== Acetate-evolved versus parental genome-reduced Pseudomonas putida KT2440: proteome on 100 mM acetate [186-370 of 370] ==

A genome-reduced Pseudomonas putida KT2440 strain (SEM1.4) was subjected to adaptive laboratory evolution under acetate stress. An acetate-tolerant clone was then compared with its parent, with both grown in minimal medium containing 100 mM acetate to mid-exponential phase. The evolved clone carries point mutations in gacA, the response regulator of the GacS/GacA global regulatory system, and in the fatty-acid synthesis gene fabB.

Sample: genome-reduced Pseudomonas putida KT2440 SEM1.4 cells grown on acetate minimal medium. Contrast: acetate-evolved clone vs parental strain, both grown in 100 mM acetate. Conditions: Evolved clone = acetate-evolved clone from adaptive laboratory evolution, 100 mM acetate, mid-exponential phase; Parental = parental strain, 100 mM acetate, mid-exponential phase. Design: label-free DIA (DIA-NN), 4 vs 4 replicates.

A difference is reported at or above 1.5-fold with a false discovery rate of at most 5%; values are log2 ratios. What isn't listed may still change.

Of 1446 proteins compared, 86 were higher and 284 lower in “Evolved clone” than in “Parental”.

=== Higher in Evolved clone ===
DNA mismatch repair protein MutS (mutS): +0.7, 4/4 agree, q=0.008; Transcriptional activator MetR (metR-1): +0.7, 4/4 agree, q=0.004; ATP-dependent RNA helicase DeaD (deaD): +0.6, 4/4 agree, q=3e-05; Signal recognition particle receptor FtsY (ftsY): +0.6, 4/4 agree, q=0.0005; GTP-binding protein TypA/BipA (PP_5044): +0.6, 4/4 agree, q=0.0002; JmjC domain-containing protein (PP_4017): +0.6, 4/4 agree, q=0.01; Signal recognition particle protein (ffh): +0.6, 4/4 agree, q=0.005; O-succinylhomoserine sulfhydrylase (metZ): +0.6, 4/4 agree, q=0.002; Fusaric acid resistance protein, putative (PP_1266): +0.6, 4/4 agree, q=0.008; Biosynthetic arginine decarboxylase (speA): +0.6, 4/4 agree, q=0.003; 50S ribosomal protein L3 glutamine methyltransferase (prmB): +0.6, 4/4 agree, q=0.02; Lipoprotein, putative (PP_4682): +0.6, 4/4 agree, q=0.03; Cofactor of beta-methylthiolation of ribosomal protein S12 (PP_3620): +0.6, 4/4 agree, q=0.005.
Anthranilate phosphoribosyltransferase (trpD): +0.6, 4/4 agree, q=0.002.

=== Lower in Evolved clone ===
Bacterial virulence domain-containing protein (PP_1201): -2.4, 2/2 agree, q=0.009; Antioxidant protein LsfA (lsfA): -2.4, 4/4 agree, q=0.01; Amino acid ABC transporter, periplasmic amino acid-binding protein (PP_0282): -2.4, 2/2 agree, q=0.03; Iron ABC transporter, periplasmic iron-binding protein, putative (PP_4881): -2.4, 4/4 agree, q=0.003; Quinone reductase (chrR): -2.3, 3/3 agree, q=0.002; Type VI secretion system effector, Hcp1 family (PP_3089): -2.3, 4/4 agree, q=4e-07; Translational regulator CsrA (csrA): -2.3, 3/3 agree, q=0.0005; Putrescine ABC transporter, periplasmic putrescine-binding protein (potF-2): -2.3, 4/4 agree, q=0.002.
Fumarate hydratase class II (fumC): -2.3, 4/4 agree, q=1e-05; Adenylate kinase (adk): -2.3, 4/4 agree, q=0.001; Probable thiol peroxidase (tpx): -2.3, 4/4 agree, q=0.0009; DUF541 domain-containing protein (PP_0886): -2.3, 4/4 agree, q=0.0007; ATP-dependent dethiobiotin synthetase BioD (bioD): -2.2, 4/4 agree, q=0.002; ThiJ/PfpI family protein (PP_0893): -2.2, 4/4 agree, q=0.0002; Peptidyl-prolyl cis-trans isomerase C (ppiC-2): -2.2, 3/3 agree, q=0.004; Surface adhesion protein, putative (PP_0168): -2.2, 2/2 agree, q=0.005.
Donor of Fe2+ and regulator of cysteine desulfurase activity (PP_0848): -2.2, 3/3 agree, q=0.006; Transcriptional regulator, LysR family (PP_5337): -2.2, 2/2 agree, q=0.03; Beta-(1-3)-glucosyl transferase, putative (PP_1526): -2.2, 3/3 agree, q=0.03; tRNA threonylcarbamoyladenosine biosynthesis protein TsaE (PP_4898): -2.2, 2/2 agree, q=0.03; Sigma factor algU regulatory protein AlgN (algN): -2.1, 2/2 agree, q=0.03; Putative beta-barrel assembly-enhancing protease (PP_1232): -2.1, 3/3 agree, q=0.002; Superoxide dismutase [Fe] (sodB): -2.1, 4/4 agree, q=0.001; Basic amino acid ABC transporter, periplasmic basic amino acid-binding protein (PP_4486): -2.1, 4/4 agree, q=0.04.
Endoribonuclease (PP_5303): -2.0, 4/4 agree, q=0.0007; Polyphosphate kinase-2-related domain-containing protein (PP_1752): -2.0, 4/4 agree, q=2e-05; UPF0250 protein PP_4802 (PP_4802): -2.0, 4/4 agree, q=0.0005; Glutamate synthase, large subunit, putative (PP_1060): -2.0, 3/3 agree, q=0.02; Universal stress protein family (PP_2648): -2.0, 4/4 agree, q=0.008; Peptidase, putative (PP_1908): -2.0, 4/4 agree, q=0.0004; 3-hydroxybutyryl-CoA dehydrogenase (paaH): -2.0, 2/2 agree, q=0.02; DUF4399 domain-containing protein (PP_5156): -2.0, 4/4 agree, q=0.003.
Sensor histidine kinase/response regulator (PP_1492): -1.9, 2/2 agree, q=0.03; Glutaminase-asparaginase (ansB): -1.9, 4/4 agree, q=4e-06; L-threonine aldolase (PP_0321): -1.9, 3/3 agree, q=0.0008; Glutathione S-transferase family protein (PP_0183): -1.9, 4/4 agree, q=0.005; Transaldolase (tal): -1.9, 4/4 agree, q=0.009; Tryptophan synthase alpha chain (trpA): -1.9, 4/4 agree, q=0.03; RNA polymerase sigma factor RpoS (rpoS): -1.9, 4/4 agree, q=2e-05; Amino acid ABC transporter, periplasmic amino acid-binding protein (PP_1071): -1.9, 4/4 agree, q=0.002.
Alginate biosynthesis transcriptional regulatory protein AlgB (algB): -1.9, 4/4 agree, q=0.01; Methylmalonate semialdehyde dehydrogenase (mmsA-2): -1.9, 4/4 agree, q=0.005; Universal stress protein family (PP_2187): -1.9, 3/3 agree, q=0.008; Aspartyl/asparaginy/proline hydroxylase domain-containing protein (PP_4570): -1.8, 4/4 agree, q=0.001; Enoyl-CoA hydratase, R-specific (phaJ1): -1.8, 4/4 agree, q=0.006; OmpA family protein (PP_1122): -1.8, 4/4 agree, q=0.03; Bifunctional uridylyltransferase/uridylyl-removing enzyme (glnD): -1.8, 4/4 agree, q=0.01; Thiosulfate sulfurtransferase, putative (PP_5118): -1.8, 3/3 agree, q=0.003.
N-acetylmuramate/N-acetylglucosamine kinase (amgK): -1.8, 4/4 agree, q=0.02; Glucose dehydrogenase (Pyrroloquinoline-quinone) (gcd): -1.8, 4/4 agree, q=7e-05; Oxidoreductase, aldo/keto reductase family (PP_3370): -1.7, 2/2 agree, q=0.04; DUF883 domain-containing protein (PP_2105): -1.7, 4/4 agree, q=7e-05; Carbon-nitrogen hydrolase family protein (PP_0859): -1.7, 4/4 agree, q=0.008; Transcriptional regulatory protein PhoP (phoP): -1.7, 4/4 agree, q=0.0008; Ribosome-recycling factor (frr): -1.7, 4/4 agree, q=0.006; HTH-type transcriptional regulator PtxS (ptxS): -1.7, 3/3 agree, q=0.03.
Beta-ketothiolase (PP_3754): -1.7, 4/4 agree, q=9e-05; DUF6602 domain-containing protein (PP_3707): -1.6, 4/4 agree, q=0.02; Glycine cleavage system H protein 2 (gcvH2): -1.6, 4/4 agree, q=0.03; Lipoprotein, putative (PP_0139): -1.6, 3/3 agree, q=0.002; Cadmium translocating P-type ATPase (cadA-2): -1.6, 4/4 agree, q=0.02; dTDP-4-dehydrorhamnose reductase (rmlD): -1.6, 4/4 agree, q=0.01; Coenzyme PQQ synthesis protein B (pqqB): -1.6, 3/3 agree, q=0.01; Cbb3-type cytochrome c oxidase subunit (ccoP-2): -1.6, 4/4 agree, q=0.02.
Aminomethyltransferase (gcvT): -1.6, 3/3 agree, q=0.01; Acetyltransferase, GNAT family (PP_0541): -1.6, 4/4 agree, q=0.002; Elongation factor P (efp): -1.6, 4/4 agree, q=0.002; Peptidyl-prolyl cis-trans isomerase (ppiB): -1.6, 4/4 agree, q=0.003; Thioredoxin (trx-2): -1.6, 4/4 agree, q=0.001; Acyl-CoA dehydrogenase family protein (PP_0370): -1.6, 4/4 agree, q=0.0008; CobW/P47K family protein (PP_4639): -1.5, 4/4 agree, q=0.004; Acyl carrier protein (acpP): -1.5, 4/4 agree, q=0.002.
Oxidoreductase, short chain dehydrogenase/reductase family (PP_0592): -1.5, 2/2 agree, q=0.03; DUF883 domain-containing protein (PP_2189): -1.5, 4/4 agree, q=0.001; Acetyl-CoA carboxylase, biotin carboxylase, putative (PP_4067): -1.4, 4/4 agree, q=0.009; Dipeptide ABC transporter, periplasmic peptide-binding protein (PP_0885): -1.4, 2/2 agree, q=0.02; Signal transduction protein (PP_5311): -1.4, 4/4 agree, q=0.01; RNA polymerase-binding transcription factor DksA (dksA): -1.4, 4/4 agree, q=0.002; Transcriptional regulator Anr (anr): -1.4, 4/4 agree, q=0.0001; Sodium-solute symporter/sensory box histidine kinase/response regulator, putative (PP_1695): -1.4, 4/4 agree, q=0.002.
Nitrogen regulatory protein P-II (PP_5234): -1.4, 4/4 agree, q=0.006; Peptidase, M24 family protein (PP_2238): -1.4, 3/3 agree, q=0.02; Acyl-CoA dehydrogenase, putative (PP_0368): -1.4, 4/4 agree, q=3e-05; Heptosyltransferase II (waaF): -1.4, 3/3 agree, q=0.04; Metabolite-proton symporter (PP_1458): -1.4, 3/3 agree, q=0.02; N-carbamoyl-beta-alanine amidohydrolase, putative (PP_0614): -1.3, 4/4 agree, q=0.001; Aldehyde dehydrogenase family protein (PP_5258): -1.3, 3/3 agree, q=0.02; Toluene-tolerance protein (ttg2D): -1.3, 4/4 agree, q=0.03.
CmaX protein (cmaX): -1.3, 3/3 agree, q=0.03; Glutathione S-transferase family protein (PP_2933): -1.3, 4/4 agree, q=0.002; Phosphoenolpyruvate carboxylase (ppc): -1.3, 4/4 agree, q=0.0002; Sensor histidine kinase/response regulator (PP_4824): -1.3, 3/3 agree, q=0.04; Methyl-accepting chemotaxis transducer (PP_1488): -1.3, 4/4 agree, q=0.0002; Phosphatase, YrbI family (PP_0956): -1.3, 4/4 agree, q=0.01; Acetyl-coenzyme A synthetase 1 (acsA1): -1.2, 4/4 agree, q=2e-05; N-carbamoyl-beta-alanine amidohydrolase, putative (PP_4034): -1.2, 4/4 agree, q=0.0003.
NAD(P)H quinone oxidoreductase, putative (PP_3720): -1.2, 3/3 agree, q=0.03; UDP-N-acetylmuramoylalanine--D-glutamate ligase (murD): -1.2, 4/4 agree, q=0.03; Cell division protein (PP_1998): -1.2, 3/3 agree, q=0.005; 3-oxoacyl-(Acyl-carrier-protein) synthase I (fabB): -1.2, 4/4 agree, q=9e-05; Nitroreductase family protein (PP_4588): -1.2, 4/4 agree, q=0.006; L,D-TPase catalytic domain-containing protein (PP_2320): -1.2, 4/4 agree, q=0.03; Carbon starvation protein CstA (cstA): -1.2, 4/4 agree, q=0.0007; Catalase-peroxidase (katG): -1.2, 4/4 agree, q=0.003.
Site-determining protein (minD): -1.2, 4/4 agree, q=0.003; Anthranilate synthase, component II (trpG): -1.1, 4/4 agree, q=0.03; Citrate synthase (PP_2335): -1.1, 4/4 agree, q=0.004; Xenobiotic reductase, putative (PP_1478): -1.1, 4/4 agree, q=3e-05; Aldehyde dehydrogenase family protein (PP_0545): -1.1, 4/4 agree, q=0.0009; Choline/carnitine/betaine transporter family protein (PP_3957): -1.1, 4/4 agree, q=0.02; 6-phosphogluconate dehydrogenase (gnd): -1.1, 4/4 agree, q=0.007; Cold shock protein CspA (cspA-2): -1.1, 4/4 agree, q=0.006.
DNA-binding response regulator (PP_1635): -1.1, 4/4 agree, q=0.01; Chromosome partitioning protein ParA (PP_2161): -1.1, 4/4 agree, q=0.02; Chaperone SurA (surA): -1.1, 4/4 agree, q=0.04; Isovaleryl-CoA dehydrogenase (ivd): -1.1, 4/4 agree, q=0.002; DNA-binding response regulator OmpR (ompR-1): -1.1, 4/4 agree, q=0.009; Carbon-nitrogen hydrolase family protein (PP_0382): -1.1, 3/3 agree, q=0.03; 3-deoxy-manno-octulosonate cytidylyltransferase (kdsB): -1.0, 4/4 agree, q=0.02; Transcriptional regulator, LysR family (PP_5309): -1.0, 4/4 agree, q=0.0003.
Dodecin flavoprotein (PP_0086): -1.0, 4/4 agree, q=0.006; 3-hydroxyisobutyrate dehydrogenase (mmsB): -1.0, 4/4 agree, q=0.001; Ribosome hibernation promoting factor (hpf): -1.0, 4/4 agree, q=0.008; Betaine aldehyde dehydrogenase, putative (PP_1481): -1.0, 4/4 agree, q=0.0009; dTDP-glucose 4,6-dehydratase (rmlB): -1.0, 4/4 agree, q=0.0002; Outer membrane protein OprE3 (oprQ): -1.0, 4/4 agree, q=0.0002; 3-carboxy-cis,cis-muconate cycloisomerase (pcaB): -1.0, 4/4 agree, q=0.01; Cold-shock domain family protein (PP_0985): -1.0, 4/4 agree, q=0.002.
Transcriptional regulator, TetR family (PP_2806): -1.0, 4/4 agree, q=0.03; Tetratricopeptide repeat protein (PP_1787): -1.0, 4/4 agree, q=0.0001; Long-chain-fatty-acid-CoA ligase (fadD): -1.0, 4/4 agree, q=0.009; Branched-chain-amino-acid aminotransferase (ilvE): -0.9, 4/4 agree, q=0.01; Conserved protein with NAD(P)-binding Rossmann-fold domain (PP_0743): -0.9, 3/3 agree, q=0.03; Glutaredoxin (PP_1081): -0.9, 4/4 agree, q=0.02; 3-ketoacyl-CoA thiolase (fadAx): -0.9, 4/4 agree, q=0.02; Enoyl-CoA hydratase/isomerase FadB1x (fadB1x): -0.9, 4/4 agree, q=0.0002.
Alcohol dehydrogenase, zinc-containing (PP_4760): -0.9, 4/4 agree, q=0.001; Cytochrome c oxidase, cbb3-type, subunit II (ccoO-2): -0.9, 4/4 agree, q=0.02; Endoribonuclease L-PSP (PP_3496): -0.9, 4/4 agree, q=0.04; Soluble lytic transglycosylase, putative (PP_2130): -0.9, 4/4 agree, q=0.03; Motility protein fimV (PP_1993): -0.9, 4/4 agree, q=0.003; D-alanine--D-alanine ligase B (ddlB): -0.9, 4/4 agree, q=0.04; Curved DNA-binding protein (cbpA): -0.9, 4/4 agree, q=0.003; ABC transporter, ATP-binding protein (PP_1895): -0.8, 4/4 agree, q=0.02.
Integration host factor subunit alpha (ihfA): -0.8, 4/4 agree, q=0.01; Bifunctional protein GlmU (glmU): -0.8, 4/4 agree, q=0.0002; 3-hydroxydecanoyl-[acyl-carrier-protein] dehydratase (fabA): -0.8, 4/4 agree, q=0.02; D-isomer specific 2-hydroxyacid dehydrogenase family protein (PP_1616): -0.8, 4/4 agree, q=0.04; Transcriptional regulator MvaT, P16 subunit, putative (PP_3765): -0.8, 4/4 agree, q=0.002; Carbamate kinase (arcC): -0.8, 4/4 agree, q=0.04; DUF2790 domain-containing protein (PP_4488): -0.8, 4/4 agree, q=0.03; Triosephosphate isomerase (tpiA): -0.8, 4/4 agree, q=0.02.
Glucose-6-phosphate isomerase 2 (pgi2/pgi1): -0.7, 4/4 agree, q=0.0004; PhoH family protein (PP_1291): -0.7, 4/4 agree, q=0.003; DUF4214 domain-containing protein (PP_1794): -0.7, 4/4 agree, q=0.02; Porin E (oprE): -0.7, 4/4 agree, q=0.02; Aldehyde dehydrogenase family protein (PP_5278): -0.7, 4/4 agree, q=0.003; Agmatine deiminase (aguA): -0.7, 4/4 agree, q=0.05; Cytochrome c oxidase, cbb3-type, subunit I (ccoN-2): -0.7, 4/4 agree, q=0.02; AsmA domain-containing protein (PP_0287): -0.7, 4/4 agree, q=0.001.
Acyl-CoA dehydrogenase (acdA): -0.7, 4/4 agree, q=0.001; Heme iron utilization protein (PP_1358): -0.7, 4/4 agree, q=0.02; 3-oxoacyl-(Acyl-carrier-protein) synthase III, putative (PP_4545): -0.7, 4/4 agree, q=0.01; Aconitate isomerase (PP_2337): -0.7, 4/4 agree, q=0.002; Cytoplasmic axial filament protein (cafA): -0.7, 4/4 agree, q=0.02; Enoyl-CoA hydratase/isomerase family protein (PP_1845): -0.6, 4/4 agree, q=0.02; Aconitate hydratase, putative (PP_2336): -0.6, 4/4 agree, q=0.02; Hydrolase, haloacid dehalogenase-like family (PP_2052): -0.6, 4/4 agree, q=0.04.
HemY protein (hemY): -0.6, 4/4 agree, q=0.007; Dienelactone hydrolase family protein (PP_4178): -0.6, 4/4 agree, q=0.009; CBS domain protein (PP_0354): -0.6, 4/4 agree, q=0.0008.